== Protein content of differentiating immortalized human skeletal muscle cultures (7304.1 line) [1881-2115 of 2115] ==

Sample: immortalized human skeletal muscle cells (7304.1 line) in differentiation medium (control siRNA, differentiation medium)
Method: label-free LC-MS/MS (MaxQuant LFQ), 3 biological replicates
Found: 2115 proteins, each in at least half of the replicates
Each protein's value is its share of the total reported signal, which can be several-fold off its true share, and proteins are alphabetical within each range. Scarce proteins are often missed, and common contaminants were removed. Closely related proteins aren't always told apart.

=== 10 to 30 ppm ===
ABAT (4-aminobutyrate aminotransferase, mitochondrial) [P80404]; AGPAT5 (1-acyl-sn-glycerol-3-phosphate acyltransferase epsilon) [Q9NUQ2]; ARHGEF1 (Rho guanine nucleotide exchange factor 1) [Q92888]; CAVIN2 (Caveolae-associated protein 2) [O95810]; CCDC22 (Coiled-coil domain-containing protein 22) [O60826]; DBT (Lipoamide acyltransferase component of branched-chain alpha-keto acid dehydrogenase complex, mitochondrial) [P11182]; EIF2B2 (Translation initiation factor eIF2B subunit beta) [P49770]; EIF4E2 (Eukaryotic translation initiation factor 4E type 2) [O60573]; KIFBP (KIF-binding protein) [Q96EK5]; NAA25 (N-alpha-acetyltransferase 25, NatB auxiliary subunit) [Q14CX7]; OSBPL10 (Oxysterol-binding protein-related protein 10) [Q9BXB5]; PELO (Protein pelota homolog) [Q9BRX2]; PTGES2 (Prostaglandin E synthase 2) [Q9H7Z7]; SH3GLB2 (Endophilin-B2) [Q9NR46]; TXNIP (Thioredoxin-interacting protein) [Q9H3M7]; USP47 (Ubiquitin carboxyl-terminal hydrolase 47) [Q96K76]; VPS25 (Vacuolar protein-sorting-associated protein 25) [Q9BRG1]; VPS26B (Vacuolar protein sorting-associated protein 26B) [Q4G0F5].

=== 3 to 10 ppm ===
AAR2 (Protein AAR2 homolog) [Q9Y312]; AASS (Alpha-aminoadipic semialdehyde synthase, mitochondrial) [Q9UDR5]; ACAA1 (3-ketoacyl-CoA thiolase, peroxisomal) [P09110]; AKAP8L (A-kinase anchor protein 8-like) [Q9ULX6]; AKT2 (RAC-beta serine/threonine-protein kinase) [P31751]; ANAPC4 (Anaphase-promoting complex subunit 4) [Q9UJX5]; ANAPC5 (Anaphase-promoting complex subunit 5) [Q9UJX4]; ARSA (Arylsulfatase A) [P15289]; ASCC3 (Activating signal cointegrator 1 complex subunit 3) [Q8N3C0]; ATAD3A/ATAD3B (ATPase family AAA domain-containing protein 3A) [Q9NVI7]; ATP1B1 (Sodium/potassium-transporting ATPase subunit beta-1) [P05026]; ATP6V1C1 (V-type proton ATPase subunit C 1) [P21283]; ATP6V1H (V-type proton ATPase subunit H) [Q9UI12]; AUP1 (Lipid droplet-regulating VLDL assembly factor AUP1) [Q9Y679].
BABAM2 (BRISC and BRCA1-A complex member 2) [Q9NXR7]; BCS1L (Mitochondrial chaperone BCS1) [Q9Y276]; CASP7 (Caspase-7) [P55210]; CCDC134 (Coiled-coil domain-containing protein 134) [Q9H6E4]; CCDC93 (Coiled-coil domain-containing protein 93) [Q567U6]; CCNY (Cyclin-Y) [Q8ND76]; CDC42EP2 (Cdc42 effector protein 2) [O14613]; CDC42EP3 (Cdc42 effector protein 3) [Q9UKI2]; CDC73 (Parafibromin) [Q6P1J9]; CDK2/CDK3 (Cyclin-dependent kinase 2) [P24941]; CERT1 (Ceramide transfer protein) [Q9Y5P4]; CNOT9 (CCR4-NOT transcription complex subunit 9) [Q92600]; COG1 (Conserved oligomeric Golgi complex subunit 1) [Q8WTW3]; COMMD9 (COMM domain-containing protein 9) [Q9P000].
COX7A2 (Cytochrome c oxidase subunit 7A2, mitochondrial) [P14406]; CPS1 (Carbamoyl-phosphate synthase [ammonia], mitochondrial) [P31327]; CSNK1A1 (Casein kinase I isoform alpha) [P48729]; CSTF3 (Cleavage stimulation factor subunit 3) [Q12996]; CTNNBL1 (Beta-catenin-like protein 1) [Q8WYA6]; CWC27 (Spliceosome-associated protein CWC27 homolog) [Q6UX04]; DARS2 (Aspartate--tRNA ligase, mitochondrial) [Q6PI48]; DBR1 (Lariat debranching enzyme) [Q9UK59]; DRAP1 (Dr1-associated corepressor) [Q14919]; EIF4G3 (Eukaryotic translation initiation factor 4 gamma 3) [O43432]; ELAC2 (Zinc phosphodiesterase ELAC protein 2) [Q9BQ52]; ELP3 (Elongator complex protein 3) [Q9H9T3]; ENDOG (Endonuclease G, mitochondrial) [Q14249]; ETFDH (Electron transfer flavoprotein-ubiquinone oxidoreductase, mitochondrial) [Q16134].
EXOC5 (Exocyst complex component 5) [O00471]; EXOSC2 (Exosome complex component RRP4) [Q13868]; FAH (Fumarylacetoacetase) [P16930]; FAM136A (Protein FAM136A) [Q96C01]; FXR2 (RNA-binding protein FXR2) [P51116]; GALNS (N-acetylgalactosamine-6-sulfatase) [P34059]; GCDH (Glutaryl-CoA dehydrogenase, mitochondrial) [Q92947]; GEMIN5 (Gem-associated protein 5) [Q8TEQ6]; GNPDA2 (Glucosamine-6-phosphate deaminase 2) [Q8TDQ7]; GOSR2 (Golgi SNAP receptor complex member 2) [O14653]; GUSB (Beta-glucuronidase) [P08236]; GXYLT1 (Glucoside xylosyltransferase 1) [Q4G148]; H2AX/H2AC1/H2AC21 (Histone H2AX) [P16104]; HBS1L (HBS1-like protein) [Q9Y450].
HMBS (Porphobilinogen deaminase) [P08397]; HOMER3 (Homer protein homolog 3) [Q9NSC5]; HPCAL1 (Hippocalcin-like protein 1) [P37235]; HSPA14 (Heat shock 70 kDa protein 14) [Q0VDF9]; IDI1 (Isopentenyl-diphosphate Delta-isomerase 1) [Q13907]; IKBKB (Inhibitor of nuclear factor kappa-B kinase subunit beta) [O14920]; IRS1 (Insulin receptor substrate 1) [P35568]; KIF1B/KIF1A (Kinesin-like protein KIF1B) [O60333]; LBR (Delta(14)-sterol reductase LBR) [Q14739]; LNPEP (Leucyl-cystinyl aminopeptidase) [Q9UIQ6]; LRCH4 (Leucine-rich repeat and calponin homology domain-containing protein 4) [O75427]; MAN1A2 (Mannosyl-oligosaccharide 1,2-alpha-mannosidase IB) [O60476]; MEAK7 (MTOR-associated protein MEAK7) [Q6P9B6]; MFSD10 (Major facilitator superfamily domain-containing protein 10) [Q14728].
MIA3 (Transport and Golgi organization protein 1 homolog) [Q5JRA6]; MIPEP (Mitochondrial intermediate peptidase) [Q99797]; MON2 (Protein MON2 homolog) [Q7Z3U7]; MRPL1 (Large ribosomal subunit protein uL1m) [Q9BYD6]; MRPL19 (Large ribosomal subunit protein bL19m) [P49406]; MRPL21 (Large ribosomal subunit protein bL21m) [Q7Z2W9]; MRPL28 (Large ribosomal subunit protein bL28m) [Q13084]; MRPL37 (Large ribosomal subunit protein mL37) [Q9BZE1]; MRPL38 (Large ribosomal subunit protein mL38) [Q96DV4]; MRPL47 (Large ribosomal subunit protein uL29m) [Q9HD33]; MRPS27 (Small ribosomal subunit protein mS27) [Q92552]; MRPS31 (Small ribosomal subunit protein mS31) [Q92665]; MRPS5 (Small ribosomal subunit protein uS5m) [P82675]; MRPS9 (Small ribosomal subunit protein uS9m) [P82933].
MRRF (Ribosome-recycling factor, mitochondrial) [Q96E11]; MTOR (Serine/threonine-protein kinase mTOR) [P42345]; MUSK (Muscle, skeletal receptor tyrosine-protein kinase) [O15146]; MYO1E (Unconventional myosin-Ie) [Q12965]; MYO6 (Unconventional myosin-VI) [Q9UM54]; NBAS (NBAS subunit of NRZ tethering complex) [A2RRP1]; NCDN (Neurochondrin) [Q9UBB6]; NDUFA5 (NADH dehydrogenase [ubiquinone] 1 alpha subcomplex subunit 5) [Q16718]; NDUFA9 (NADH dehydrogenase [ubiquinone] 1 alpha subcomplex subunit 9, mitochondrial) [Q16795]; NDUFV1 (NADH dehydrogenase [ubiquinone] flavoprotein 1, mitochondrial) [P49821]; NT5DC2 (5'-nucleotidase domain-containing protein 2) [Q9H857]; NTMT1 (N-terminal Xaa-Pro-Lys N-methyltransferase 1) [Q9BV86]; NUBP2 (Cytosolic Fe-S cluster assembly factor NUBP2) [Q9Y5Y2]; NUDCD3 (NudC domain-containing protein 3) [Q8IVD9].
NUDT16 (U8 snoRNA-decapping enzyme) [Q96DE0]; NUMA1 (Nuclear mitotic apparatus protein 1) [Q14980]; NXN (Nucleoredoxin) [Q6DKJ4]; OGA (Protein O-GlcNAcase) [O60502]; OSBPL9 (Oxysterol-binding protein-related protein 9) [Q96SU4]; OVCA2 (Esterase OVCA2) [Q8WZ82]; PANK4 (4'-phosphopantetheine phosphatase) [Q9NVE7]; PAPSS2 (Bifunctional 3'-phosphoadenosine 5'-phosphosulfate synthase 2) [O95340]; PCBP4 (Poly(rC)-binding protein 4) [P57723]; PCID2 (PCI domain-containing protein 2) [Q5JVF3]; PDK1 ([Pyruvate dehydrogenase (acetyl-transferring)] kinase isozyme 1, mitochondrial) [Q15118]; PEDS1 (Plasmanylethanolamine desaturase 1) [A5PLL7]; PES1 (Pescadillo homolog) [O00541]; PI4K2A (Phosphatidylinositol 4-kinase type 2-alpha) [Q9BTU6].
PI4KA (Phosphatidylinositol 4-kinase alpha) [P42356]; PIK3C3 (Phosphatidylinositol 3-kinase catalytic subunit type 3) [Q8NEB9]; PLCG1 (1-phosphatidylinositol 4,5-bisphosphate phosphodiesterase gamma-1) [P19174]; PLEKHO2 (Pleckstrin homology domain-containing family O member 2) [Q8TD55]; PLXNA1 (Plexin-A1) [Q9UIW2]; POGLUT1 (Protein O-glucosyltransferase 1) [Q8NBL1]; POGLUT3 (Protein O-glucosyltransferase 3) [Q7Z4H8]; PPP1R21 (Protein phosphatase 1 regulatory subunit 21) [Q6ZMI0]; PPP2R5C (Serine/threonine-protein phosphatase 2A 56 kDa regulatory subunit gamma isoform) [Q13362]; PPP4R1 (Serine/threonine-protein phosphatase 4 regulatory subunit 1) [Q8TF05]; PREPL (Prolyl endopeptidase-like) [Q4J6C6]; PSMD10 (26S proteasome non-ATPase regulatory subunit 10) [O75832]; PSME4 (Proteasome activator complex subunit 4) [Q14997]; QNG1 (Queuosine 5'-phosphate N-glycosylase/hydrolase) [Q5T6V5].
RAB3GAP2 (Rab3 GTPase-activating protein non-catalytic subunit) [Q9H2M9]; RAB4A (Ras-related protein Rab-4A) [P20338]; RABL6 (Rab-like protein 6) [Q3YEC7]; RNMT (mRNA cap guanine-N(7) methyltransferase) [O43148]; RPA2 (Replication protein A 32 kDa subunit) [P15927]; RRP12 (RRP12-like protein) [Q5JTH9]; SCD5 (Stearoyl-CoA desaturase 5) [Q86SK9]; SEC14L2 (SEC14-like protein 2) [O76054]; SEC23B (Protein transport protein Sec23B) [Q15437]; SERINC1 (Serine incorporator 1) [Q9NRX5]; SLAIN2 (SLAIN motif-containing protein 2) [Q9P270]; SLC25A13 (Electrogenic aspartate/glutamate antiporter SLC25A13, mitochondrial) [Q9UJS0]; SLC27A4 (Long-chain fatty acid transport protein 4) [Q6P1M0]; SLFN5 (Schlafen family member 5) [Q08AF3].
SMPD4 (Sphingomyelin phosphodiesterase 4) [Q9NXE4]; SNF8 (Vacuolar-sorting protein SNF8) [Q96H20]; SNTB2 (Beta-2-syntrophin) [Q13425]; SNX16 (Sorting nexin-16) [P57768]; SNX4 (Sorting nexin-4) [O95219]; SNX9 (Sorting nexin-9) [Q9Y5X1]; STX8 (Syntaxin-8) [Q9UNK0]; TBC1D15 (TBC1 domain family member 15) [Q8TC07]; TBC1D5 (TBC1 domain family member 5) [Q92609]; TENM3 (Teneurin-3) [Q9P273]; TEX10 (Testis-expressed protein 10) [Q9NXF1]; TEX2 (Testis-expressed protein 2) [Q8IWB9]; THOC1 (THO complex subunit 1) [Q96FV9]; THOC2 (THO complex subunit 2) [Q8NI27].
TOMM40 (Mitochondrial import receptor subunit TOM40 homolog) [O96008]; TOR1A (Torsin-1A) [O14656]; TOR1AIP2 (Torsin-1A-interacting protein 2) [Q8NFQ8]; TRAPPC5 (Trafficking protein particle complex subunit 5) [Q8IUR0]; TRMT6 (tRNA (adenine(58)-N(1))-methyltransferase non-catalytic subunit TRM6) [Q9UJA5]; TUBGCP3 (Gamma-tubulin complex component 3) [Q96CW5]; UBE3C (Ubiquitin-protein ligase E3C) [Q15386]; UNC45A (Protein unc-45 homolog A) [Q9H3U1]; USP11 (Ubiquitin carboxyl-terminal hydrolase 11) [P51784]; VPS26C (Vacuolar protein sorting-associated protein 26C) [O14972]; VPS35L (VPS35 endosomal protein-sorting factor-like) [Q7Z3J2]; VPS45 (Vacuolar protein sorting-associated protein 45) [Q9NRW7]; VPS52 (Vacuolar protein sorting-associated protein 52 homolog) [Q8N1B4]; WASL (Actin nucleation-promoting factor WASL) [O00401].
WDR18 (WD repeat-containing protein 18) [Q9BV38]; WDR26 (WD repeat-containing protein 26) [Q9H7D7]; XPO7 (Exportin-7) [Q9UIA9]; XRN1 (5'-3' exoribonuclease 1) [Q8IZH2]; ZW10 (Centromere/kinetochore protein zw10 homolog) [O43264].

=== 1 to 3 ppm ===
ABCC1 (Multidrug resistance-associated protein 1) [P33527]; ACOX3 (Peroxisomal acyl-coenzyme A oxidase 3) [O15254]; ACSF3 (Malonate--CoA ligase ACSF3, mitochondrial) [Q4G176]; ALKBH5 (RNA demethylase ALKBH5) [Q6P6C2]; ARL1 (ADP-ribosylation factor-like protein 1) [P40616]; ATG16L1 (Autophagy-related protein 16-1) [Q676U5]; ATL2 (Atlastin-2) [Q8NHH9]; BIRC6 (Dual E2 ubiquitin-conjugating enzyme/E3 ubiquitin-protein ligase BIRC6) [Q9NR09]; CHMP7 (Charged multivesicular body protein 7) [Q8WUX9]; COG3 (Conserved oligomeric Golgi complex subunit 3) [Q96JB2].
DNMBP (Dynamin-binding protein) [Q6XZF7]; EIF2D (Eukaryotic translation initiation factor 2D) [P41214]; FASTKD2 (FAST kinase domain-containing protein 2, mitochondrial) [Q9NYY8]; FRYL (Protein furry homolog-like) [O94915]; GAK (Cyclin-G-associated kinase) [O14976]; HEATR1 (HEAT repeat-containing protein 1) [Q9H583]; HGH1 (Protein HGH1 homolog) [Q9BTY7]; INTS3 (Integrator complex subunit 3) [Q68E01]; IPO11 (Importin-11) [Q9UI26]; LSM5 (U6 snRNA-associated Sm-like protein LSm5) [Q9Y4Y9].
LTN1 (E3 ubiquitin-protein ligase listerin) [O94822]; MAP2K4 (Dual specificity mitogen-activated protein kinase kinase 4) [P45985]; MGLL (Monoglyceride lipase) [Q99685]; MRPL50 (Large ribosomal subunit protein mL50) [Q8N5N7]; NOP9 (Nucleolar protein 9) [Q86U38]; PHKB (Phosphorylase b kinase regulatory subunit beta) [Q93100]; PNPLA6 (Patatin-like phospholipase domain-containing protein 6) [Q8IY17]; PTGR2 (Prostaglandin reductase 2) [Q8N8N7]; RAF1 (RAF proto-oncogene serine/threonine-protein kinase) [P04049]; RILPL1 (RILP-like protein 1) [Q5EBL4].
RNF213 (E3 ubiquitin-protein ligase RNF213) [Q63HN8]; RRM2B (Ribonucleoside-diphosphate reductase subunit M2 B) [Q7LG56]; SAMD4B (Protein Smaug homolog 2) [Q5PRF9]; SELENOO (Protein adenylyltransferase SelO, mitochondrial) [Q9BVL4]; SGPL1 (Sphingosine-1-phosphate lyase 1) [O95470]; SLC4A7 (Sodium bicarbonate cotransporter 3) [Q9Y6M7]; SPR (Sepiapterin reductase) [P35270]; TCP11L1 (T-complex protein 11-like protein 1) [Q9NUJ3]; USP24 (Ubiquitin carboxyl-terminal hydrolase 24) [Q9UPU5].

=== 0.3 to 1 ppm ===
ANAPC1 (Anaphase-promoting complex subunit 1) [Q9H1A4]; MAP3K6 (Mitogen-activated protein kinase kinase kinase 6) [O95382]; MYO10 (Unconventional myosin-X) [Q9HD67]; OSBPL1A (Oxysterol-binding protein-related protein 1) [Q9BXW6]; SPC24 (Kinetochore protein Spc24) [Q8NBT2].